**Ankyrin repeat and SOCS box protein 13 (ASB13), Homo sapiens**

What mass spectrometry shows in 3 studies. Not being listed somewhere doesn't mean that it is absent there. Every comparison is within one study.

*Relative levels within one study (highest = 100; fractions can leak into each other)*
  MCF7 cells 100, LCC2 cells 76, HCC70 cells 51, HCC1937 cells 50, down to HCC1954 cells 37
  NALL-1 cells 100, NALM-6 cells 77, SUP-B15 cells 76, 697 cells 58, down to COG-LL-355h cells 18

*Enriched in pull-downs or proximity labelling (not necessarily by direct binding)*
  3xFLAG-AMBRA1 pull-down vs 3xFLAG alone, both with pevonedistat, in anti-FLAG pull-downs from human BT-12 atypical teratoid rhabdoid tumor cells: quantified only in BT12 AMBRA1 inhibitor (n=5)